**CTHT_0003250 (Translation machinery-associated protein 22) in Chaetomium thermophilum [G0RZK2]**

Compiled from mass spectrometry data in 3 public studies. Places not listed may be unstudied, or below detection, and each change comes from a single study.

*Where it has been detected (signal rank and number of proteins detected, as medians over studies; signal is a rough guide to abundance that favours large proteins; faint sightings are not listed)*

• mycelium: no. 1800 of 3700 (1 study)
• cultured cells: no. 2300 of 5000 (1 study)

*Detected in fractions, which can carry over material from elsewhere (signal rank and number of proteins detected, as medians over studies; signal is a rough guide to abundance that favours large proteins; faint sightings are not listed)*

• cultured cells, high-molecular-weight SEC fractions: no. 480 of 3000 (1 study)